MIP18 family protein F45G2.10 (F45G2.10), Caenorhabditis elegans

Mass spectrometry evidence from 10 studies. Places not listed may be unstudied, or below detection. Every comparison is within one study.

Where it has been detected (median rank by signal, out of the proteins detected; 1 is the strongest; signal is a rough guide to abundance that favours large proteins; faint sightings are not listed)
- embryo | rank 1100 of 1900 (1 study)
- L4 larva | rank 3000 of 6000 (1 study)
- whole organism | rank 2900 of 5300 (1 study)
- whole animal | rank 2900 of 5200 (2 studies, 1800 to 4000)
- whole body | rank 3200 of 5100 (3 studies, 2400 to 3600)

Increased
- day 5 vs day 1 of adulthood, wild type — whole adult C. elegans worms — 1.5x (n=4)
- tif-1A RNAi vs control RNAi at adult day 12 — whole adult Caenorhabditis elegans worms fed E. coli HT115 — 1.5x (n=5)

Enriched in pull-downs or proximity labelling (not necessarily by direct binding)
- GCN-1 pull-down vs N2 control — GFP-Trap pull-downs from Caenorhabditis elegans — quantified only in GCN-1 IP (n=3)